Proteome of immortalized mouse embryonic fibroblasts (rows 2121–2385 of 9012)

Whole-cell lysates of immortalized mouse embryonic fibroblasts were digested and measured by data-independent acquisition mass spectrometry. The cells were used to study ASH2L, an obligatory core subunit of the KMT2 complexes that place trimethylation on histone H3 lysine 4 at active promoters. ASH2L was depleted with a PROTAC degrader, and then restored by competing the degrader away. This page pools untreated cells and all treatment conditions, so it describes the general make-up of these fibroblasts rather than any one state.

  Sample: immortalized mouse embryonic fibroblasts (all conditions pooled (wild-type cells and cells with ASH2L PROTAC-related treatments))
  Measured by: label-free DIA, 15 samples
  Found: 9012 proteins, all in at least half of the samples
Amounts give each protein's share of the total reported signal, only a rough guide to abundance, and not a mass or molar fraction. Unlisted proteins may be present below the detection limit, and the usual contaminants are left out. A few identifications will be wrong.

  Cdc42-interacting protein 4 (Trip10)	60 ppm
  Peptidyl-prolyl cis-trans isomerase H (Ppih)	60 ppm
  Fatty acyl-CoA reductase 1 (Far1)	60 ppm
  Glycogen synthase kinase-3 beta (Gsk3b)	60 ppm
  Fragile X messenger ribonucleoprotein 1 (Fmr1)	60 ppm
  Torsin-1A-interacting protein 1 (Tor1aip1)	60 ppm
  Alpha-mannosidase 2 (Man2a1)	60 ppm
  NADH dehydrogenase [ubiquinone] 1 alpha subcomplex subunit 7 (Ndufa7)	60 ppm
  Iron-responsive element-binding protein 2 (Ireb2)	60 ppm
  Dolichyl-diphosphooligosaccharide--protein glycosyltransferase subunit MAGT1 (Magt1)	60 ppm
  NudC domain-containing protein 2 (Nudcd2)	60 ppm
  Nuclear pore complex protein Nup155 (Nup155)	60 ppm
  ER membrane protein complex subunit 4 (Emc4)	60 ppm
  TBC1 domain family member 9B (Tbc1d9b)	60 ppm
  Vacuolar protein sorting-associated protein 26B (Vps26b)	60 ppm
  ATPase family gene 2 protein homolog A (Afg2a)	60 ppm
  Mitochondrial Rho GTPase 2 (Rhot2)	60 ppm
  Transferrin receptor protein 1 (Tfrc)	60 ppm
  Pachytene checkpoint protein 2 homolog (Trip13)	60 ppm
  SNW domain-containing protein 1 (Snw1)	60 ppm
  Rho guanine nucleotide exchange factor 2 (Arhgef2)	60 ppm
  Glycogen debranching enzyme (Agl)	60 ppm
  Translation initiation factor eIF2B subunit gamma (Eif2b3)	60 ppm
  Protein phosphatase 1 regulatory subunit 7 (Ppp1r7)	60 ppm
  Plasminogen activator inhibitor 1 (Serpine1)	59 ppm
  Isoamyl acetate-hydrolyzing esterase 1 homolog (Iah1)	59 ppm
  Charged multivesicular body protein 3 (Chmp3)	59 ppm
  N-alpha-acetyltransferase 25, NatB auxiliary subunit (Naa25)	59 ppm
  DENN domain-containing protein 2B (Dennd2b)	59 ppm
  Interferon-related developmental regulator 2 (Ifrd2)	59 ppm
  OCIA domain-containing protein 1 (Ociad1)	59 ppm
  Short/branched chain specific acyl-CoA dehydrogenase, mitochondrial (Acadsb)	59 ppm
  ATP-binding cassette sub-family D member 3 (Abcd3)	59 ppm
  Nardilysin (Nrdc)	59 ppm
  Syntaxin-7 (Stx7)	59 ppm
  Secretory carrier-associated membrane protein 4 (Scamp4)	59 ppm
  Switch-associated protein 70 (Swap70)	59 ppm
  Protein Shroom2 (Shroom2)	59 ppm
  Zinc finger BED domain-containing protein 3 (Zbed3)	59 ppm
  Ribonuclease H2 subunit A (Rnaseh2a)	59 ppm
  ADP-ribosylation factor GTPase-activating protein 1 (Arfgap1)	59 ppm
  Endoplasmic reticulum protein SC65 (P3h4)	59 ppm
  Rho-associated protein kinase 1 (Rock1)	59 ppm
  Integrin alpha-3 (Itga3)	59 ppm
  RWD domain-containing protein 4 (Rwdd4)	59 ppm
  Nuclear pore complex protein Nup133 (Nup133)	59 ppm
  Beta-hexosaminidase subunit beta (Hexb)	59 ppm
  Core-binding factor subunit beta (Cbfb)	58 ppm
  Probable RNA-binding protein EIF1AD (Eif1ad)	58 ppm
  Long-chain-fatty-acid--CoA ligase 4 (Acsl4)	58 ppm
  Polycystin-2 (Pkd2)	58 ppm
  Growth factor receptor-bound protein 10 (Grb10)	58 ppm
  Pleckstrin homology domain-containing family G member 3 (Plekhg3)	58 ppm
  [Pyruvate dehydrogenase [acetyl-transferring]]-phosphatase 2, mitochondrial (Pdp2)	58 ppm
  NADH dehydrogenase [ubiquinone] 1 alpha subcomplex assembly factor 2 (Ndufaf2)	58 ppm
  Vesicle transport through interaction with t-SNAREs homolog 1B (Vti1b)	58 ppm
  Short-chain specific acyl-CoA dehydrogenase, mitochondrial (Acads)	58 ppm
  Trafficking protein particle complex subunit 2-like protein (Trappc2l)	58 ppm
  Cell division cycle protein 16 homolog (Cdc16)	58 ppm
  Proline-rich AKT1 substrate 1 (Akt1s1)	58 ppm
  Glucosamine 6-phosphate N-acetyltransferase (Gnpnat1)	58 ppm
  BRI3-binding protein (Bri3bp)	58 ppm
  Girdin (Ccdc88a)	58 ppm
  DNA-directed RNA polymerases I, II, and III subunit RPABC3 (Polr2h)	58 ppm
  Fatty acid-binding protein, adipocyte (Fabp4)	58 ppm
  Dephospho-CoA kinase domain-containing protein (Dcakd)	58 ppm
  Ras-related protein Rab-5B (Rab5b)	57 ppm
  Decapping and exoribonuclease protein (Dxo)	57 ppm
  U3 small nucleolar RNA-associated protein 6 homolog (Utp6)	57 ppm
  RNA-binding protein 10 (Rbm10)	57 ppm
  Methionine aminopeptidase 1 (Metap1)	57 ppm
  Cyclin-dependent kinase 11B (Cdk11b)	57 ppm
  Protein BUD31 homolog (Bud31)	57 ppm
  Dual specificity tyrosine-phosphorylation-regulated kinase 1A (Dyrk1a)	57 ppm
  RNA-binding protein Musashi homolog 2 (Msi2)	57 ppm
  Golgi-resident adenosine 3',5'-bisphosphate 3'-phosphatase (Bpnt2)	57 ppm
  Double-stranded RNA-binding protein Staufen homolog 1 (Stau1)	57 ppm
  Sorting nexin-18 (Snx18)	57 ppm
  Nonsense-mediated mRNA decay factor SMG7 (Smg7)	57 ppm
  THUMP domain-containing protein 1 (Thumpd1)	57 ppm
  Cullin-1 (Cul1)	57 ppm
  Tyrosine-protein kinase STYK1 (Styk1)	57 ppm
  Rab GTPase-binding effector protein 1 (Rabep1)	57 ppm
  Sideroflexin-1 (Sfxn1)	57 ppm
  Huntingtin-interacting protein K (Hypk)	57 ppm
  Ras GTPase-activating protein 4 (Rasa4)	57 ppm
  Protein IMPACT (Impact)	57 ppm
  NADH dehydrogenase [ubiquinone] 1 alpha subcomplex subunit 12 (Ndufa12)	57 ppm
  Chromosome-associated kinesin KIF4 (Kif4)	57 ppm
  CD166 antigen (Alcam)	57 ppm
  Pyridoxal kinase (Pdxk)	57 ppm
  SWI/SNF-related matrix-associated actin-dependent regulator of chromatin subfamily A member 5 (Smarca5)	57 ppm
  Uroporphyrinogen decarboxylase (Urod)	56 ppm
  Protein Wiz (Wiz)	56 ppm
  Splicing factor 3A subunit 3 (Sf3a3)	56 ppm
  Ribonucleoside-diphosphate reductase large subunit (Rrm1)	56 ppm
  Splicing factor 3B subunit 6 (Sf3b6)	56 ppm
  Pre-mRNA-processing factor 40 homolog A (Prpf40a)	56 ppm
  Serine/threonine-protein kinase DCLK1 (Dclk1)	56 ppm
  NADH dehydrogenase [ubiquinone] iron-sulfur protein 3, mitochondrial (Ndufs3)	56 ppm
  Abl interactor 1 (Abi1)	56 ppm
  Protein phosphatase 3 catalytic subunit alpha (Ppp3ca)	56 ppm
  Nucleolysin TIAR (Tial1)	56 ppm
  UPF0696 protein C11orf68 homolog (Bles03)	56 ppm
  Golgin subfamily A member 4 (Golga4)	56 ppm
  3-hydroxyisobutyryl-CoA hydrolase, mitochondrial (Hibch)	56 ppm
  Hydroxyacylglutathione hydrolase, mitochondrial (Hagh)	56 ppm
  RNA 3'-terminal phosphate cyclase (RtcA)	56 ppm
  Guanine nucleotide exchange factor MSS4 (Rabif)	56 ppm
  Tyrosine-protein kinase FRK (Frk)	56 ppm
  SWI/SNF-related matrix-associated actin-dependent regulator of chromatin subfamily B member 1 (Smarcb1)	56 ppm
  Pre-mRNA-processing factor 6 (Prpf6)	56 ppm
  Late secretory pathway protein AVL9 homolog (Avl9)	56 ppm
  Putative divalent cation/proton antiporter TMEM165 (Tmem165)	56 ppm
  Small ribosomal subunit protein mS29 (Dap3)	56 ppm
  Oxygen-dependent coproporphyrinogen-III oxidase, mitochondrial (Cpox)	56 ppm
  Ppfia1 protein (Ppfia1)	56 ppm
  Histone deacetylase complex subunit SAP30 (Sap30)	55 ppm
  Serine/threonine-protein phosphatase 2A 56 kDa regulatory subunit (Ppp2r5d)	55 ppm
  Nidogen-1 (Nid1)	55 ppm
  Ribosomal RNA processing protein 1 homolog A (Rrp1)	55 ppm
  c-Myc-binding protein (Mycbp)	55 ppm
  RNA-binding protein 25 (Rbm25)	55 ppm
  StAR-related lipid transfer protein 3 (Stard3)	55 ppm
  H/ACA ribonucleoprotein complex subunit 2 (Nhp2)	55 ppm
  Inverted formin-2 (Inf2)	55 ppm
  Germinal-center associated nuclear protein (Mcm3ap)	55 ppm
  Annexin A11 (Anxa11)	55 ppm
  Supervillin (Svil)	55 ppm
  Neuron navigator 1 (Nav1)	55 ppm
  NADH dehydrogenase [ubiquinone] 1 beta subcomplex subunit 6 (Ndufb6)	55 ppm
  E3 ubiquitin-protein ligase CBL-B (Cblb)	55 ppm
  SWI/SNF complex subunit SMARCC2 (Smarcc2)	55 ppm
  AP-1 complex subunit gamma-1 (Ap1g1)	55 ppm
  Serum paraoxonase/arylesterase 2 (Pon2)	55 ppm
  G-rich sequence factor 1 (Grsf1)	55 ppm
  Paired amphipathic helix protein Sin3a (Sin3a)	55 ppm
  Apoptotic chromatin condensation inducer in the nucleus (Acin1)	55 ppm
  Synaptojanin-2-binding protein (Synj2bp)	55 ppm
  SH3 and PX domain-containing protein 2B (Sh3pxd2b)	55 ppm
  Angiomotin-like protein 1 (Amotl1)	55 ppm
  ER membrane protein complex subunit 3 (Emc3)	55 ppm
  Cytochrome P450 2U1 (Cyp2u1)	55 ppm
  NADH dehydrogenase [ubiquinone] 1 beta subcomplex subunit 1 (Ndufb1)	55 ppm
  Reactive oxygen species modulator 1 (Romo1)	55 ppm
  Saccharopine dehydrogenase-like oxidoreductase (Sccpdh)	54 ppm
  Zinc finger CCCH-type antiviral protein 1 (Zc3hav1)	54 ppm
  Cell surface glycoprotein MUC18 (Mcam)	54 ppm
  Eukaryotic translation initiation factor 4E type 2 (Eif4e2)	54 ppm
  Immunity-related GTPase family M protein 1 (Irgm1)	54 ppm
  CXXC motif containing zinc binding protein (Czib)	54 ppm
  Ubiquitin carboxyl-terminal hydrolase 7 (Usp7)	54 ppm
  Protein lin-7 homolog C (Lin7c)	54 ppm
  Endoplasmic reticulum lectin 1 (Erlec1)	54 ppm
  Nuclear pore complex protein Nup54 (Nup54)	54 ppm
  Arginine and glutamate-rich protein 1 (Arglu1)	54 ppm
  E3 ubiquitin-protein ligase CHIP (Stub1)	54 ppm
  PC4 and SFRS1-interacting protein (Psip1)	54 ppm
  Calcineurin subunit B type 1 (Ppp3r1)	54 ppm
  WD repeat-containing protein 43 (Wdr43)	54 ppm
  Transportin-3 (Tnpo3)	54 ppm
  Proteasome activator complex subunit 4 (Psme4)	54 ppm
  Nucleoporin p58/p45 (Nup58)	54 ppm
  Twinfilin-2 (Twf2)	54 ppm
  Myosin-14 (Myh14)	54 ppm
  Protein NDRG3 (Ndrg3)	54 ppm
  Alpha-1,2-mannosyltransferase ALG9 (Alg9)	54 ppm
  Zinc finger C3HC-type protein 1 (Zc3hc1)	54 ppm
  PTB domain-containing engulfment adapter protein 1 (Gulp1)	54 ppm
  Gamma-adducin (Add3)	54 ppm
  Protein N-lysine methyltransferase METTL21D (Vcpkmt)	54 ppm
  Obscurin-like protein 1 (Obsl1)	53 ppm
  Forkhead box protein G1 (Foxg1)	53 ppm
  CD151 antigen (Cd151)	53 ppm
  MHC class II regulatory factor RFX1 (Rfx1)	53 ppm
  Actin-binding protein WASF2 (Wasf2)	53 ppm
  Beta-hexosaminidase subunit alpha (Hexa)	53 ppm
  Transmembrane protein 33 (Tmem33)	53 ppm
  RNA ligase 1 (Rlig1)	53 ppm
  Ragulator complex protein LAMTOR1 (Lamtor1)	53 ppm
  Glutaredoxin-1 (Glrx)	53 ppm
  Alpha-N-acetylgalactosaminidase (Naga)	53 ppm
  2',5'-phosphodiesterase 12 (Pde12)	53 ppm
  Tuftelin-interacting protein 11 (Tfip11)	53 ppm
  Stomatin-like protein 2, mitochondrial (Stoml2)	53 ppm
  Ubiquitin carboxyl-terminal hydrolase 9X (Usp9x)	53 ppm
  WASH complex subunit 4 (Washc4)	53 ppm
  Snurportin-1 (Snupn)	53 ppm
  G-protein-signaling modulator 1 (Gpsm1)	53 ppm
  Secretory carrier-associated membrane protein 2 (Scamp2)	53 ppm
  Succinate dehydrogenase cytochrome b560 subunit, mitochondrial (Sdhc)	53 ppm
  Serine and arginine-rich splicing factor 11 (Srsf11)	53 ppm
  Aldehyde dehydrogenase, cytosolic 1 (Aldh1a7)	52 ppm
  UBX domain-containing protein 4 (Ubxn4)	52 ppm
  Retinol dehydrogenase 11 (Rdh11)	52 ppm
  Telomerase-binding protein EST1A (Smg6)	52 ppm
  Proline-, glutamic acid- and leucine-rich protein 1 (Pelp1)	52 ppm
  Mitochondrial pyruvate carrier 2 (Mpc2)	52 ppm
  CCA tRNA nucleotidyltransferase 1, mitochondrial (Trnt1)	52 ppm
  Serrate RNA effector molecule homolog (Srrt)	52 ppm
  WW domain-containing adapter protein with coiled-coil (Wac)	52 ppm
  Charged multivesicular body protein 2b (Chmp2b)	52 ppm
  DnaJ homolog subfamily B member 6 (Dnajb6)	52 ppm
  5'-3' exonuclease PLD3 (Pld3)	52 ppm
  Septin-5 (Septin5)	52 ppm
  Melanoma inhibitory activity protein 2 (Mia2)	52 ppm
  Tubulointerstitial nephritis antigen-like (Tinagl1)	52 ppm
  Vacuolar protein sorting-associated protein 8 homolog (Vps8)	52 ppm
  Eukaryotic elongation factor 2 kinase (Eef2k)	52 ppm
  Sorbin and SH3 domain-containing protein 1 (Sorbs1)	52 ppm
  Succinate--CoA ligase [GDP-forming] subunit beta, mitochondrial (Suclg2)	52 ppm
  Multidrug resistance-associated protein 1 (Abcc1)	52 ppm
  Nuclear cap-binding protein subunit 1 (Ncbp1)	52 ppm
  Alkyldihydroxyacetonephosphate synthase, peroxisomal (Agps)	52 ppm
  Striated muscle-specific serine/threonine-protein kinase (Speg)	52 ppm
  Protein FAM98B (Fam98b)	52 ppm
  CLIP-associating protein 1 (Clasp1)	52 ppm
  Liprin-beta-1 (Ppfibp1)	52 ppm
  ATP-dependent RNA helicase DDX54 (Ddx54)	52 ppm
  CD109 antigen (Cd109)	52 ppm
  TIP41-like protein (Tiprl)	52 ppm
  Conserved oligomeric Golgi complex subunit 7 (Cog7)	52 ppm
  Ribosomal RNA small subunit methyltransferase NEP1 (Emg1)	52 ppm
  MAP7 domain-containing protein 1 (Map7d1)	52 ppm
  Talin-2 (Tln2)	52 ppm
  ATP-dependent RNA helicase DDX18 (Ddx18)	52 ppm
  Pericentriolar material 1 protein (Pcm1)	52 ppm
  Putative phospholipase B-like 2 (Plbd2)	52 ppm
  Beta-2-microglobulin (B2m)	51 ppm
  Ubiquitin-conjugating enzyme E2 J1 (Ube2j1)	51 ppm
  Sialidase-1 (Neu1)	51 ppm
  Nuclear pore complex protein Nup50 (Nup50)	51 ppm
  Rho GTPase-activating protein 17 (Arhgap17)	51 ppm
  Neurochondrin (Ncdn)	51 ppm
  Hepatoma-derived growth factor-related protein 2 (Hdgfl2)	51 ppm
  N(4)-(beta-N-acetylglucosaminyl)-L-asparaginase (Aga)	51 ppm
  Nuclear protein localization protein 4 homolog (Nploc4)	51 ppm
  N-alpha-acetyltransferase 10 (Naa10)	51 ppm
  Polypeptide N-acetylgalactosaminyltransferase 2 (Galnt2)	51 ppm
  Paralemmin-1 (Palm)	51 ppm
  Luc7-like protein 3 (Luc7l3)	51 ppm
  Dedicator of cytokinesis protein 5 (Dock5)	51 ppm
  Matrix remodeling-associated protein 8 (Mxra8)	51 ppm
  ER degradation-enhancing alpha-mannosidase-like protein 3 (Edem3)	51 ppm
  Coiled-coil domain-containing protein 186 (Ccdc186)	51 ppm
  Protein LSM14 homolog A (Lsm14a)	51 ppm
  Periodic tryptophan protein 2 homolog (Pwp2)	51 ppm
  Mediator of RNA polymerase II transcription subunit 24 (Med24)	51 ppm
  Enolase-phosphatase E1 (Enoph1)	51 ppm
  Ran-binding protein 6 (Ranbp6)	51 ppm
  H/ACA ribonucleoprotein complex subunit 3 (Nop10)	51 ppm
  Malignant fibrous histiocytoma-amplified sequence 1 homolog (Mfhas1)	51 ppm
  Protein PRRC2B (Prrc2b)	51 ppm
  Chondroitin sulfate synthase 1 (Chsy1)	51 ppm
  Ecotropic viral integration site 5 like (Evi5l)	51 ppm
  CCR4-NOT transcription complex subunit 3 (Cnot3)	51 ppm
  Rab GTPase-binding effector protein 2 (Rabep2)	51 ppm
  Protein-tyrosine kinase 2-beta (Ptk2b)	51 ppm
  Sodium/myo-inositol cotransporter (Slc5a3)	51 ppm
  Sigma intracellular receptor 2 (Tmem97)	51 ppm
  Zinc finger protein 706 (Znf706)	51 ppm
  Ribosome biogenesis protein BRX1 homolog (Brix1)	51 ppm
  E3 ubiquitin-protein ligase UBR2 (Ubr2)	51 ppm
  Enoyl-[acyl-carrier-protein] reductase, mitochondrial (Mecr)	51 ppm
  Nuclear factor 1 X-type (Nfix)	51 ppm